# Gallus gallus TXNL1 (PITH domain-containing protein)

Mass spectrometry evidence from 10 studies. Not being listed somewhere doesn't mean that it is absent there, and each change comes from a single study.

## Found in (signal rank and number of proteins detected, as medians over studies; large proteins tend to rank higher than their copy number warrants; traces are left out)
midbrain | no. 260 of 5800 (1 study)
chondrogenic micromass culture | no. 430 of 5900 (1 study)
embryonic fibroblasts | no. 470 of 2300 (1 study)
bursa of Fabricius (Gallus gallus with Reticuloendotheliosis virus) | no. 940 of 5600 (1 study)
DT40 cells | no. 920 of 5100 (2 studies, 880 to 950)
breast muscle | no. 480 of 1300 (1 study)
brain | no. 1100 of 6300 (1 study)
skeletal muscle | no. 610 of 1000 (1 study)
liver | no. 1500 of 5300 (1 study)

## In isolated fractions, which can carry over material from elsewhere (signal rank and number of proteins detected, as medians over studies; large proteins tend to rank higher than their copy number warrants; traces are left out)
DT40 cells, chromatin | no. 1600 of 5700 (1 study)